Os02g0787800 Diacylglycerol kinase in Oryza sativa [Q6K4P5]

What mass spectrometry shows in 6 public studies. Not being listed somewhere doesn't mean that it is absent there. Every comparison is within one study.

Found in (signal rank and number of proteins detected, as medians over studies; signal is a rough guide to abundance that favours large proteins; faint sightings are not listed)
• shoot: #1500 of 4300 (1 study)
• shoot (Oryza sativa with Rhizoctonia solani): #1500 of 4300 (1 study)
• seed: #2200 of 6000 (1 study)
• seedling: #2100 of 4200 (1 study)
• leaf: #3000 of 7500 (3 studies, 2700 to 3000)

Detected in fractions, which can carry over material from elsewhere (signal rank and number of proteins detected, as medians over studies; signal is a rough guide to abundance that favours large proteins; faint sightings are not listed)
• leaf, plasma membrane: #100 of 2000 (1 study)
• etiolated seedling, plasma membrane: #120 of 1500 (1 study)
• leaf sheath, plasma membrane: #160 of 1900 (1 study)
• shoot, extracellular vesicles (Oryza sativa with Rhizoctonia solani): #310 of 3300 (1 study)
• shoot, extracellular vesicles: #370 of 3900 (1 study)

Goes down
• leaves of two-week-old hydroponically grown rice plants | 150 mM NaCl (12 h) vs untreated | 1.6× (n=3)